RNA polymerase II-associated factor 1 homolog (PAF1) in Sus scrofa [A0A5G2R544]

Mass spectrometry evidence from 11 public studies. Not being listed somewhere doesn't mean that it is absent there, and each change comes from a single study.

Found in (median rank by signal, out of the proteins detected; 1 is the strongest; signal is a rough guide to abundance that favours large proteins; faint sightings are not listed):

granulosa cells: no. 1200 of 3100 (1 study)
endometrium: no. 1700 of 5100 (1 study)
cecum: no. 1400 of 3500 (1 study)
proximal colon: no. 1700 of 3500 (1 study)
lung: no. 2500 of 6100 (1 study)
pancreatic ductal organoids: no. 2900 of 8300 (1 study)
anterior pituitary cells: no. 2800 of 6400 (1 study)
pancreas: no. 3700 of 6500 (2 studies, 2600 to 4800)
liver: no. 3500 of 5600 (1 study)
longissimus dorsi muscle: no. 3500 of 5100 (1 study)

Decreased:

240 days vs 60 days of age [backfat of Ningxiang barrow pigs]: 1.3× (n=3)